Title: DLG4 Disks large homolog 4 in Homo sapiens [P78352]

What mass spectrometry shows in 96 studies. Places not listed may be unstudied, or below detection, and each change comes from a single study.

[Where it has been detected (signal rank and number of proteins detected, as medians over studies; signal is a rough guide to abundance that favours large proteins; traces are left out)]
- premotor cortex [rank 57 of 3700 (1 study)]
- CA1 region of hippocampus [rank 220 of 5300 (1 study)]
- entorhinal cortex [rank 220 of 4800 (1 study)]
- perirhinal cortex [rank 290 of 4900 (1 study)]
- temporal cortex [rank 350 of 4800 (2 studies, 320 to 380)]
- cerebral cortex [rank 380 of 5500 (5 studies, 130 to 730)]
- hippocampus [rank 330 of 4100 (4 studies, 290 to 540)]
- prefrontal cortex [rank 290 of 1600 (3 studies, 220 to 1000)]
- hippocampal graft (Homo sapiens with Mus musculus) [rank 660 of 7600 (1 study)]
- occipital cortex [rank 500 of 3800 (1 study)]
- temporal lobe [rank 520 of 3800 (1 study)]
- middle temporal gyrus [rank 520 of 3200 (1 study)]
- sensorimotor cortex [rank 540 of 3200 (1 study)]
- brain parenchyma [rank 230 of 570 (1 study)]
- frontal cortex [rank 570 of 3500 (6 studies, 220 to 910)]
- parietal cortex [rank 600 of 3700 (1 study)]
- brain [rank 670 of 4700 (5 studies, 420 to 2800)]
- cerebellum [rank 610 of 3700 (5 studies, 290 to 1200)]
- neural retina [rank 320 of 810 (1 study)]
- white matter [rank 690 of 3600 (3 studies, 400 to 2000)]
- motor cortex [rank 880 of 3000 (1 study)]
- amygdala [rank 670 of 1700 (1 study)]
- dorsolateral prefrontal cortex [rank 880 of 2800 (1 study)]
- iPSC-derived cortical neurons [rank 1200 of 4600 (1 study)]
- olfactory bulb [rank 970 of 3000 (2 studies, 740 to 1200)]
- Purkinje cells [rank 1200 of 3400 (1 study)]
- dentate gyrus [rank 1500 of 4900 (1 study)]
- substantia nigra [rank 1500 of 4800 (3 studies, 680 to 2300)]
- iPSC-derived neural cells [rank 2100 of 8300 (1 study)]
- cortical organoids [rank 1800 of 5400 (2 studies, 1300 to 2400)]
- iPSC-derived neuronal cells [rank 2400 of 7600 (1 study)]
- pluripotent stem cell-derived neurons [rank 1900 of 4100 (1 study)]
- brainstem [rank 1900 of 4000 (1 study)]
- iPSC-derived dopaminergic neurons [rank 2900 of 8800 (1 study)]
- induced neurons [rank 2600 of 5900 (5 studies, 1400 to 2800)]
- iPSC-derived neurons [rank 3000 of 6900 (5 studies, 1800 to 4600)]
- high-grade glioma [rank 2100 of 3500 (2 studies, 1500 to 2700)]
- SW480 cells [rank 2900 of 6100 (2 studies, 2100 to 3700)]
- pheochromocytoma cells [rank 2400 of 3600 (1 study)]
- telencephalic organoids [rank 3200 of 5900 (1 study)]
- neurons [rank 3300 of 5800 (1 study)]
- iPSC-derived midbrain dopaminergic neurons [rank 3800 of 6800 (2 studies, 3100 to 4400)]
- double-positive cells [rank 3500 of 5800 (1 study)]
- N/TERT-1 keratinocytes [rank 4000 of 6900 (1 study)]
- SEM cells [rank 4400 of 8100 (1 study)]
- DAOY cells [rank 4100 of 7000 (1 study)]
- cerebral organoids [rank 4100 of 6900 (2 studies, 3100 to 5100)]
- medulloblastoma [rank 4400 of 7700 (2 studies, 4200 to 4700)]
- medulloblastoma tumor [rank 4700 of 8300 (1 study)]
- Merkel cell carcinoma xenograft tumor (Homo sapiens with Mus musculus) [rank 5400 of 11000 (1 study)]
- induced pluripotent stem cells [rank 4700 of 8000 (3 studies, 3800 to 5300)]
- glioblastoma [rank 5000 of 8300 (2 studies, 3100 to 6900)]

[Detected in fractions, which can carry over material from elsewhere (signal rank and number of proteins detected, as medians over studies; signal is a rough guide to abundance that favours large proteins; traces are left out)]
- angular gyrus, sarkosyl-insoluble fraction [rank 8 of 7500 (1 study)]
- brain, sarkosyl-insoluble fraction [rank 92 of 2500 (1 study)]
- cerebral cortex, insoluble fraction [rank 70 of 1200 (1 study)]
- cerebral cortex, sarkosyl-insoluble fraction [rank 110 of 1800 (1 study)]
- cerebral cortex, synaptoneurosomes [rank 240 of 5400 (1 study)]
- angular gyrus, Sarkosyl-soluble fraction [rank 220 of 4000 (1 study)]
- cerebral cortex, synaptosomes [rank 150 of 840 (1 study)]
- brain, extracellular matrix [rank 260 of 1200 (1 study)]
- retina, RIPA buffer extract [rank 540 of 4600 (1 study)]
- frontal cortex, extracellular matrix [rank 250 of 900 (1 study)]
- brain white matter, myelin [rank 620 of 4600 (1 study)]
- spinal cord, synaptoneurosomes [rank 700 of 5500 (1 study)]
- white matter, extracellular vesicles [rank 580 of 3500 (1 study)]
- retina, lysis buffer extract [rank 820 of 4400 (1 study)]
- cerebral cortex, microvessels [rank 1100 of 6100 (1 study)]
- hippocampus, lysis buffer extract [rank 1300 of 4300 (1 study)]

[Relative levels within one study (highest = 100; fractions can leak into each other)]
- MOLT-13 cells 100, MOLT-3 cells 96, TALL-104 cells 92, RCH-ACV cells 86, down to MHH-CALL-2 cells 35

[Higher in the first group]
- cortical organoids (IDMA medium) vs undifferentiated iPSCs, in 10-week cortical organoids differentiated from human induced pluripotent stem cells vs human induced pluripotent stem cells (UCLiOO017-A-1 line): 6.6x (n=3)
- cortical organoids (BrainPhys medium) vs undifferentiated iPSCs, in 10-week cortical organoids differentiated from human induced pluripotent stem cells vs human induced pluripotent stem cells (UCLiOO017-A-1 line): 5x (n=3)
- 14 days of differentiation (PBS) vs undifferentiated, in human neural stem cells differentiated in culture for 14 days vs human neural stem cells in culture: 3.9x (n=3)
- Inflachromene (5 days) vs untreated, in proliferative early-passage human IMR90 lung fibroblasts: 1.6x (n=3)
- day 1 vs day 0 of neuronal differentiation, in H9 human embryonic stem cells differentiating into induced neurons by NGN2 induction: 2.1x (n=2)
- day 2 vs day 0 of neuronal differentiation, in H9 human embryonic stem cells differentiating into induced neurons by NGN2 induction: 4.1x (n=2)
- day 4 vs day 0 of neuronal differentiation, in H9 human embryonic stem cells differentiating into induced neurons by NGN2 induction: 3.9x (n=2)
- day 6 vs day 0 of neuronal differentiation, in H9 human embryonic stem cells differentiating into induced neurons by NGN2 induction: 3.5x (n=2); this study has 3 more such comparisons
- day 7 of neuronal induction vs undifferentiated iPSCs, in human iPSC-derived cells carrying doxycycline-inducible NGN2, cultured feeder-free: 40x (n=3)
- day 14 of neuronal induction vs undifferentiated iPSCs, in human iPSC-derived cells carrying doxycycline-inducible NGN2, cultured feeder-free: 36x (n=3)
- day 7 of neuronal differentiation vs undifferentiated iPSCs, in human KOLF2.1J iPSCs differentiated into neurons in culture: 2.8x (n=5)
- day 10 of neuronal differentiation vs undifferentiated iPSCs, in human KOLF2.1J iPSCs differentiated into neurons in culture: 4.2x (n=5)
- day 14 of neuronal differentiation vs undifferentiated iPSCs, in human KOLF2.1J iPSCs differentiated into neurons in culture: 5.5x (n=5)
- day 21 of neuronal differentiation vs undifferentiated iPSCs, in human KOLF2.1J iPSCs differentiated into neurons in culture: 4.9x (n=5)
- day 28 of neuronal differentiation vs undifferentiated iPSCs, in human KOLF2.1J iPSCs differentiated into neurons in culture: 4.2x (n=5)
- day 15 of differentiation vs day 0, wild type, in human LUHMES cells differentiated towards neurons in culture: 2x (n=3)

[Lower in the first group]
- development group (neonates and infants) vs children and adults, in brain microvessels isolated from post-mortem human cortex: 3.2x (n=10)
- cerebral amyloid angiopathy vs non-demented controls (Braak 0-3), in frontal cortex tissue homogenates from human donors: 1.6x (n=5)
- ALKAL2 with lorlatinib vs ALKAL2 alone, 24 h, in human NB1 neuroblastoma cells: 1.4x (n=2)
- RMC-7977 (168 h) vs DMSO, in human PANC-1 pancreatic cancer cells: 1.6x (n=3)
- semantic dementia vs non-demented controls, in laser-microdissected grey matter of temporal cortex from human post-mortem brain: 1.6x (n=22)

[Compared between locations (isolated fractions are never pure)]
- isolated cerebral vessels vs bulk cortical tissue, in cortical brain tissue of healthy adult humans: 7.2x lower (n=4)
- hSYN1::dTomato+ neurons vs SOX2::EGFP+ progenitors at day 120, in Homo sapiens: 2.1x higher (n=3)
- white matter vs cortex in control brain, in laser-microdissected formalin-fixed post-mortem human brain tissue: 23x lower (n=3)

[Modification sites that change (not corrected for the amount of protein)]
- S295 phosphorylation (P78352): vvDD-IL2 vaccinia virus infection vs mock, in human PANC-1 pancreatic carcinoma cells: 1.5x lower (n=4)
- S295 phosphorylation (P78352): DYRK1A(WT)-SFB overexpression vs parental, in human RPE-1 retinal pigment epithelial cells: 1.5x higher (n=4)
- S295 phosphorylation (P78352): kinase-dead DYRK1A(K188R)-SFB vs wild-type DYRK1A-SFB overexpression, in human RPE-1 retinal pigment epithelial cells: 1.6x lower (n=4)
- S295 phosphorylation (P78352): 8 days vs 0 min of differentiation, in human pluripotent stem cells differentiating into cerebral organoids: 1.5x higher (n=4)